**MARS1 (Methionine--tRNA ligase, cytoplasmic) in Sus scrofa**

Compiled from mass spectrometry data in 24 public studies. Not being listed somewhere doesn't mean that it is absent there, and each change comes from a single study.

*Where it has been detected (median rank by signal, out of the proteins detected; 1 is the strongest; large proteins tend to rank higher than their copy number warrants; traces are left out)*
- IPEC-J2 cells | no. 200 of 2000 (1 study)
- IPEC-J2 cells (Sus scrofa with Salmonella enterica) | no. 250 of 2100 (1 study)
- pituitary gland | no. 560 of 6400 (1 study)
- pancreatic ductal organoids | no. 690 of 8300 (1 study)
- pancreas | no. 820 of 6500 (2 studies, 720 to 930)
- oocytes | no. 590 of 1700 (1 study)
- anterior pituitary cells | no. 1200 of 6400 (1 study)
- jejunum (Sus scrofa domesticus with Porcine epidemic diarrhea virus) | no. 590 of 1300 (1 study)
- liver | no. 1300 of 5600 (1 study)
- heart | no. 880 of 2400 (1 study)
- granulosa cells | no. 1100 of 3700 (2 studies, 610 to 1700)
- cerebral cortex | no. 1300 of 4600 (1 study)
- jejunum | no. 740 of 1300 (1 study)
- lung | no. 1400 of 4200 (2 studies, 1400 to 1500)
- lung lower lobe | no. 1300 of 3200 (1 study)
- caudate nucleus | no. 1700 of 5100 (1 study)
- airway leukocytes | no. 1200 of 2400 (1 study)
- artery | no. 1100 of 2100 (1 study)
- lung upper lobe | no. 1400 of 2900 (1 study)
- kidney | no. 1600 of 3300 (1 study)
- longissimus dorsi muscle | no. 2100 of 5100 (1 study)
- skeletal muscle | no. 1700 of 3000 (1 study)
- endometrium | no. 2400 of 5100 (1 study)
- lung | no. 2400 of 4600 (1 study)
- heart left ventricle | no. 2300 of 3500 (1 study)

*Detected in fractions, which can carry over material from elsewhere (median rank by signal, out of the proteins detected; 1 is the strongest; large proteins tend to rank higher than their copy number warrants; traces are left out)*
- breast, decellularized extracellular matrix | no. 300 of 1300 (1 study)

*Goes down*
- 360 days vs 60 days of age, in backfat of Ningxiang barrow pigs: 1.7-fold (n=3)